# OJ1081_B12.119, DnaJ protein family-like in Oryza sativa

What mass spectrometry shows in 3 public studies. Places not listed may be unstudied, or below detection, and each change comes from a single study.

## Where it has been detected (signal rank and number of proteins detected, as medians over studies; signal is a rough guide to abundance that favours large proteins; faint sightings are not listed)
* shoot (Oryza sativa with Rhizoctonia solani)  rank 2600 of 4300 (1 study)
* shoot  rank 2700 of 4300 (1 study)
* leaf  rank 4500 of 8200 (2 studies, 3600 to 5500)